# MT-ND5 (NADH-ubiquinone oxidoreductase chain 5) in Sus scrofa [Q9TDR1]

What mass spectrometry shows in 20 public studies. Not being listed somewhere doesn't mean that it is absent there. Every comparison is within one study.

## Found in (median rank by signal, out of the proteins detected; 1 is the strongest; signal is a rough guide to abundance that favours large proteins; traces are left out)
- heart left ventricle: #390 of 2400 (2 studies, 320 to 450)
- monocyte-derived macrophages (Sus scrofa with Suid alphaherpesvirus 1): #130 of 200 (1 study)
- monocyte-derived macrophages: #120 of 170 (1 study)
- monocyte-derived macrophages (Sus scrofa with African swine fever virus): #150 of 270 (1 study)
- heart: #410 of 1700 (3 studies, 400 to 550)
- sperm: #540 of 1700 (1 study)
- cecum: #1000 of 3500 (1 study)
- caudate nucleus: #1200 of 5100 (1 study)
- anterior pituitary cells: #1500 of 6400 (1 study)
- skeletal muscle: #900 of 2100 (3 studies, 880 to 1400)
- pancreas: #1600 of 6000 (1 study)
- skeletal muscle (thigh): #870 of 1700 (1 study)
- kidney: #1200 of 3300 (1 study)
- liver: #1600 of 5600 (1 study)
- skeletal muscle (upper arm): #920 of 1600 (1 study)
- longissimus dorsi muscle: #1700 of 5100 (1 study)
- heart: #920 of 1400 (1 study)
- cerebral cortex: #2200 of 4600 (1 study)
- distal colon: #2000 of 3200 (1 study)
- right ventricle: #2700 of 5000 (1 study)
- left atrium: #2900 of 5200 (1 study)
- right atrium: #3200 of 5200 (1 study)
- lung: #3600 of 6100 (1 study)
- pancreatic ductal organoids: #4800 of 8300 (1 study)

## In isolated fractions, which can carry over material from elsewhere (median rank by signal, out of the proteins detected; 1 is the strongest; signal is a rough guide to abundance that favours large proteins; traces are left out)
- gastric parietal cells, stimulation-associated vesicles: #620 of 2400 (1 study)